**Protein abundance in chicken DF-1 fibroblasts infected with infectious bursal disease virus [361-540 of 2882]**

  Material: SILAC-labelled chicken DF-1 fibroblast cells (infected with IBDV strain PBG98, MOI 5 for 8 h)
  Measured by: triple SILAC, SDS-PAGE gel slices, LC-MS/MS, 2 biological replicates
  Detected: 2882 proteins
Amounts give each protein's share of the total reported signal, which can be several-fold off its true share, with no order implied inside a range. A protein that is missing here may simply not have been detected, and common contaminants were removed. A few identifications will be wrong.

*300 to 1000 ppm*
{"id": "CAPN2", "description": "Calpain-2 catalytic subunit"}
{"id": "CAPZA2", "description": "F-actin-capping protein subunit alpha-2"}
{"id": "CYB5A", "description": "Cytochrome b5"}
{"id": "EIF3H", "description": "Eukaryotic translation initiation factor 3 subunit H"}
{"id": "EIF3M", "description": "Eukaryotic translation initiation factor 3 subunit M"}
{"id": "FEN1", "description": "Flap endonuclease 1"}
{"id": "HMGCS1", "description": "Hydroxymethylglutaryl-CoA synthase, cytoplasmic"}
{"id": "IGF2BP1", "description": "Insulin-like growth factor 2 mRNA-binding protein 1"}
{"id": "NP_001006139.2", "description": "DNA replication licensing factor MCM2"}
{"id": "NP_001006175.2", "description": "heat shock protein 75 kDa, mitochondrial"}
{"id": "NP_001006375.2", "description": "translocon-associated protein subunit alpha precursor"}
{"id": "NP_001006462.1", "description": "MICOS complex subunit MIC60"}
{"id": "NP_001006514.2", "description": "lanosterol synthase"}
{"id": "NP_001006571.2", "description": "3-ketoacyl-CoA thiolase, mitochondrial"}
{"id": "NP_001007906.1", "description": "proteasome subunit beta type-1"}
{"id": "NP_001012853.2", "description": "guanine nucleotide-binding protein G(I)/G(S)/G(T) subunit beta-1"}
{"id": "NP_001012937.2", "description": "aspartyl aminopeptidase"}
{"id": "NP_001025877.2", "description": "26S proteasome non-ATPase regulatory subunit 12"}
{"id": "NP_001026089.2", "description": "cold shock domain-containing protein E1 isoform 1"}
{"id": "NP_001026431.2", "description": "uridine 5-monophosphate synthase"}
{"id": "NP_001026571.1", "description": "asparagine--tRNA ligase, cytoplasmic"}
{"id": "NP_001034376.2", "description": "acetyl-CoA acetyltransferase, cytosolic"}
{"id": "NP_001171688.1", "description": "DNA-(apurinic or apyrimidinic site) endonuclease"}
{"id": "NP_001185667.1", "description": "prolyl 4-hydroxylase subunit alpha-1 isoform 4 precursor"}
{"id": "NP_001278998.1", "description": "26S proteasome regulatory subunit 8"}
{"id": "NP_001279000.1", "description": "pyrroline-5-carboxylate reductase 1, mitochondrial"}
{"id": "NP_001307351.1", "description": "interferon-induced protein with tetratricopeptide repeats 5"}
{"id": "NP_001383201.1", "description": "AP-2 complex subunit alpha-2 isoform 3"}
{"id": "NP_001384144.1", "description": "transmembrane emp24 domain-containing protein 10 isoform 2 precursor"}
{"id": "NP_990139.1", "description": "mitochondrial carrier homolog 2"}
{"id": "NP_990156.2", "description": "ubiquitin carboxyl-terminal hydrolase isozyme L3"}
{"id": "OPA1", "description": "Dynamin-like GTPase OPA1, mitochondrial"}
{"id": "PGRMC1", "description": "Membrane-associated progesterone receptor component 1"}
{"id": "PRPF19", "description": "Pre-mRNA-processing factor 19"}
{"id": "RAB14", "description": "Ras-related protein Rab-14"}
{"id": "RPL30", "description": "Large ribosomal subunit protein eL30"}
{"id": "S100A10", "description": "Protein S100-A10"}
{"id": "USP10", "description": "Ubiquitin carboxyl-terminal hydrolase 10"}
{"id": "VPS29", "description": "Vacuolar protein sorting-associated protein 29"}
{"id": "XP_001232700.2", "description": "inorganic pyrophosphatase"}
{"id": "XP_001234052.1", "description": "40S ribosomal protein S25"}
{"id": "XP_004940900.2", "description": "ADP/ATP translocase 2"}
{"id": "XP_004945528.1", "description": "cytochrome b-c1 complex subunit 2, mitochondrial isoform X2"}
{"id": "XP_015131876.1", "description": "UDP-glucuronosyltransferase 2A2 isoform X2"}
{"id": "XP_015132664.2", "description": "UDP-glucose:glycoprotein glucosyltransferase 1 isoform X2"}
{"id": "XP_015136643.2", "description": "microtubule-associated protein 4 isoform X1"}
{"id": "XP_015140166.1", "description": "phosphate carrier protein, mitochondrial isoform X1"}
{"id": "XP_015148874.2", "description": "ADP-ribosylation factor 4 isoform X1"}
{"id": "XP_015150779.2", "description": "matrix-remodeling-associated protein 7"}
{"id": "XP_015151502.2", "description": "AP-2 complex subunit beta isoform X2"}
{"id": "XP_015153222.2", "description": "chloride intracellular channel protein 4 isoform X2"}
{"id": "XP_025001045.1", "description": "dynactin subunit 2 isoform X2"}
{"id": "XP_040506569.1", "description": "eukaryotic translation initiation factor 2 subunit 2 isoform X1"}
{"id": "XP_040510654.1", "description": "V-type proton ATPase catalytic subunit A isoform X1"}
{"id": "XP_040510835.1", "description": "CD63 antigen"}
{"id": "XP_040511027.1", "description": "26S proteasome non-ATPase regulatory subunit 8 isoform X1"}
{"id": "XP_040558423.1", "description": "ornithine aminotransferase, mitochondrial isoform X1"}
{"id": "XP_046756302.1", "description": "sideroflexin-1 isoform X2"}
{"id": "XP_414356.5", "description": "cytochrome b-c1 complex subunit 1, mitochondrial"}
{"id": "XP_414511.2", "description": "eukaryotic peptide chain release factor subunit 1"}
{"id": "XP_416717.5", "description": "ATP synthase subunit O, mitochondrial isoform X1"}
{"id": "XP_417777.2", "description": "proteasome subunit beta type-2"}
{"id": "XP_419150.1", "description": "ubiquitin carboxyl-terminal hydrolase 14 isoform X1"}
{"id": "XP_422300.6", "description": "nucleoprotein TPR isoform X3"}
{"id": "XP_424376.2", "description": "DNA replication licensing factor MCM4"}
{"id": "XP_426529.4", "description": "sideroflexin-3"}

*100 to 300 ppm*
{"gene or accession": "AACS", "name": "Acetoacetyl-CoA synthetase"}
{"gene or accession": "AIRC", "name": "Multifunctional protein ADE2"}
{"gene or accession": "CDC37", "name": "Hsp90 co-chaperone Cdc37"}
{"gene or accession": "CSRP1", "name": "Cysteine and glycine-rich protein 1"}
{"gene or accession": "DDX6", "name": "Probable ATP-dependent RNA helicase DDX6"}
{"gene or accession": "EFTUD2", "name": "116 kDa U5 small nuclear ribonucleoprotein component"}
{"gene or accession": "ERP29", "name": "Endoplasmic reticulum resident protein 29"}
{"gene or accession": "GOT1", "name": "Aspartate aminotransferase, cytoplasmic"}
{"gene or accession": "HNRNPDL", "name": "Heterogeneous nuclear ribonucleoprotein D-like"}
{"gene or accession": "ILK", "name": "Scaffold protein ILK"}
{"gene or accession": "LAMP2", "name": "Lysosome-associated membrane glycoprotein 2"}
{"gene or accession": "MCM3", "name": "DNA replication licensing factor MCM3"}
{"gene or accession": "MIF", "name": "Macrophage migration inhibitory factor"}
{"gene or accession": "NP_001005830.1", "name": "dual specificity mitogen-activated protein kinase kinase 1"}
{"gene or accession": "NP_001006180.1", "name": "ubiquitin-conjugating enzyme E2 L3"}
{"gene or accession": "NP_001006183.1", "name": "ran-specific GTPase-activating protein isoform 1"}
{"gene or accession": "NP_001006243.1", "name": "DNA replication licensing factor MCM5"}
{"gene or accession": "NP_001006440.1", "name": "ATP-binding cassette sub-family E member 1"}
{"gene or accession": "NP_001006494.1", "name": "26S proteasome regulatory subunit 10B"}
{"gene or accession": "NP_001006527.3", "name": "DNA replication licensing factor MCM6"}
{"gene or accession": "NP_001006543.1", "name": "phenylalanine--tRNA ligase beta subunit"}
{"gene or accession": "NP_001007840.1", "name": "14-3-3 protein eta"}
{"gene or accession": "NP_001007954.1", "name": "glutamate--cysteine ligase regulatory subunit"}
{"gene or accession": "NP_001012828.2", "name": "ubiquitin-conjugating enzyme E2 N"}
{"gene or accession": "NP_001025752.1", "name": "cytochrome b5 type B"}
{"gene or accession": "NP_001025803.1", "name": "actin-related protein 2/3 complex subunit 1B"}
{"gene or accession": "NP_001026019.2", "name": "eukaryotic translation initiation factor 6"}
{"gene or accession": "NP_001026361.1", "name": "26S proteasome regulatory subunit 6A"}
{"gene or accession": "NP_001026427.2", "name": "26S proteasome non-ATPase regulatory subunit 14"}
{"gene or accession": "NP_001026554.2", "name": "phosphopentomutase"}
{"gene or accession": "NP_001026618.1", "name": "threonine--tRNA ligase 1, cytoplasmic"}
{"gene or accession": "NP_001157867.1", "name": "eukaryotic translation initiation factor 3 subunit I"}
{"gene or accession": "NP_001165209.1", "name": "copine-1"}
{"gene or accession": "NP_001185571.1", "name": "phosphatidylethanolamine-binding protein 1"}
{"gene or accession": "NP_001230519.2", "name": "aldo-keto reductase family 1, member B1-like"}
{"gene or accession": "NP_001239006.1", "name": "receptor expression-enhancing protein 5"}
{"gene or accession": "NP_001257591.1", "name": "ras-related protein Rab-1A"}
{"gene or accession": "NP_001264684.1", "name": "large ribosomal subunit protein eL31"}
{"gene or accession": "NP_001264708.2", "name": "acetyl-CoA acetyltransferase, mitochondrial"}
{"gene or accession": "NP_001268429.1", "name": "large ribosomal subunit protein eL34"}
{"gene or accession": "NP_001280170.1", "name": "V-type proton ATPase subunit B"}
{"gene or accession": "NP_001292544.2", "name": "ubiquitin carboxyl-terminal hydrolase isozyme L5"}
{"gene or accession": "NP_001305381.1", "name": "signal recognition particle receptor subunit beta"}
{"gene or accession": "NP_001308483.1", "name": "dipeptidyl peptidase 1 precursor"}
{"gene or accession": "NP_001308528.1", "name": "large ribosomal subunit protein uL14"}
{"gene or accession": "NP_001341600.1", "name": "calponin-3"}
{"gene or accession": "NP_001376414.1", "name": "trifunctional enzyme subunit beta, mitochondrial"}
{"gene or accession": "NP_001382913.1", "name": "hypoxia up-regulated protein 1 precursor"}
{"gene or accession": "NP_001382957.1", "name": "nestin"}
{"gene or accession": "NP_001382961.1", "name": "cell surface glycoprotein MUC18 isoform 1 precursor"}
{"gene or accession": "NP_001382966.1", "name": "alpha-actinin-4"}
{"gene or accession": "NP_001383345.1", "name": "protein arginine N-methyltransferase 5 isoform 5"}
{"gene or accession": "NP_001383739.1", "name": "matrin-3 isoform 1"}
{"gene or accession": "NP_001383808.1", "name": "histidine--tRNA ligase, cytoplasmic isoform 4"}
{"gene or accession": "NP_001384158.1", "name": "C-1-tetrahydrofolate synthase, cytoplasmic isoform 2"}
{"gene or accession": "NP_001384328.1", "name": "tyrosine--tRNA ligase, cytoplasmic"}
{"gene or accession": "OLA1", "name": "Obg-like ATPase 1"}
{"gene or accession": "PLOD1", "name": "Procollagen-lysine,2-oxoglutarate 5-dioxygenase 1"}
{"gene or accession": "PSME3", "name": "Proteasome activator complex subunit 3"}
{"gene or accession": "PTGES3", "name": "Prostaglandin E synthase 3"}
{"gene or accession": "RAP1B", "name": "Ras-related protein Rap-1b"}
{"gene or accession": "RHOC", "name": "Rho-related GTP-binding protein RhoC"}
{"gene or accession": "SEPTIN2", "name": "Septin-2"}
{"gene or accession": "SPTAN1", "name": "Spectrin alpha chain, non-erythrocytic 1"}
{"gene or accession": "TES", "name": "Testin"}
{"gene or accession": "UBE2V1", "name": "Ubiquitin-conjugating enzyme E2 variant 1"}
{"gene or accession": "XP_003642101.3", "name": "vesicular integral-membrane protein VIP36 isoform X2"}
{"gene or accession": "XP_004937428.4", "name": "microtubule-associated protein 1B"}
{"gene or accession": "XP_004937833.1", "name": "eukaryotic translation initiation factor 3 subunit D isoform X2"}
{"gene or accession": "XP_004942323.1", "name": "STE20-like serine/threonine-protein kinase isoform X4"}
{"gene or accession": "XP_015136877.2", "name": "lanosterol 14-alpha demethylase isoform X1"}
{"gene or accession": "XP_015141129.1", "name": "eukaryotic translation initiation factor 4E isoform X1"}
{"gene or accession": "XP_015146313.1", "name": "far upstream element-binding protein 1 isoform X1"}
{"gene or accession": "XP_015150629.2", "name": "septin-9 isoform X1"}
{"gene or accession": "XP_015154094.1", "name": "40S ribosomal protein S27"}
{"gene or accession": "XP_015155406.1", "name": "polypyrimidine tract-binding protein 1 isoform X1"}
{"gene or accession": "XP_024998626.2", "name": "S-adenosylmethionine synthase"}
{"gene or accession": "XP_025006966.1", "name": "ras-related protein Rab-15 isoform X1"}
{"gene or accession": "XP_040503159.1", "name": "heterogeneous nuclear ribonucleoprotein A0"}
{"gene or accession": "XP_040507987.1", "name": "platelet-activating factor acetylhydrolase IB subunit alpha2 isoform X2"}
{"gene or accession": "XP_040508689.1", "name": "ATP synthase F(0) complex subunit B1, mitochondrial"}
{"gene or accession": "XP_040555471.1", "name": "palladin isoform X5"}
{"gene or accession": "XP_040557965.1", "name": "rho GTPase-activating protein 1 isoform X2"}
{"gene or accession": "XP_040558316.1", "name": "heterogeneous nuclear ribonucleoprotein H3 isoform X2"}
{"gene or accession": "XP_040559378.1", "name": "prolyl endopeptidase FAP isoform X1"}
{"gene or accession": "XP_040563030.1", "name": "cytochrome c oxidase subunit 4 isoform 1, mitochondrial isoform X1"}
{"gene or accession": "XP_046754437.1", "name": "profilin-2 isoform X3"}
{"gene or accession": "XP_046755817.1", "name": "sarcolemmal membrane-associated protein isoform X49"}
{"gene or accession": "XP_046755959.1", "name": "60S ribosomal protein L32 isoform X1"}
{"gene or accession": "XP_046758029.1", "name": "60S ribosomal protein L38 isoform X1"}
{"gene or accession": "XP_046759387.1", "name": "voltage-dependent anion-selective channel protein 3 isoform X2"}
{"gene or accession": "XP_046797572.1", "name": "nucleobindin-2 isoform X2"}
{"gene or accession": "XP_046797578.1", "name": "S-formylglutathione hydrolase isoform X1"}
{"gene or accession": "XP_046798344.1", "name": "serine/threonine-protein kinase PAK 1 isoform X1"}
{"gene or accession": "XP_046798829.1", "name": "adenosine kinase isoform X2"}
{"gene or accession": "XP_046798922.1", "name": "glutaredoxin-3 isoform X1"}
{"gene or accession": "XP_046798941.1", "name": "insulin-degrading enzyme isoform X4"}
{"gene or accession": "XP_046799060.1", "name": "nucleoplasmin-3"}
{"gene or accession": "XP_046799496.1", "name": "collagen alpha-3(VI) chain isoform X1"}
{"gene or accession": "XP_046799550.1", "name": "cytoplasmic dynein 1 intermediate chain 2 isoform X4"}
{"gene or accession": "XP_046799827.1", "name": "glycerol-3-phosphate dehydrogenase, mitochondrial isoform X1"}
{"gene or accession": "XP_414378.1", "name": "transmembrane protein 43"}
{"gene or accession": "XP_414655.2", "name": "heat shock 70 kDa protein 4"}
{"gene or accession": "XP_415805.2", "name": "pre-mRNA-processing-splicing factor 8"}
{"gene or accession": "XP_415820.3", "name": "60S ribosomal protein L23a isoform X1"}
{"gene or accession": "XP_416260.2", "name": "probable ATP-dependent RNA helicase DDX17"}
{"gene or accession": "XP_416300.2", "name": "RNA-splicing ligase RtcB homolog"}
{"gene or accession": "XP_418310.5", "name": "inositol monophosphatase 1 isoform X1"}
{"gene or accession": "XP_419079.2", "name": "endoplasmic reticulum resident protein 44"}
{"gene or accession": "XP_420279.1", "name": "sterol-4-alpha-carboxylate 3-dehydrogenase, decarboxylating"}
{"gene or accession": "XP_421589.2", "name": "GTP-binding protein SAR1a"}
{"gene or accession": "XP_421624.1", "name": "eukaryotic translation initiation factor 3 subunit F"}
{"gene or accession": "XP_424903.3", "name": "40S ribosomal protein S23"}
{"gene or accession": "ZYX", "name": "Zyxin"}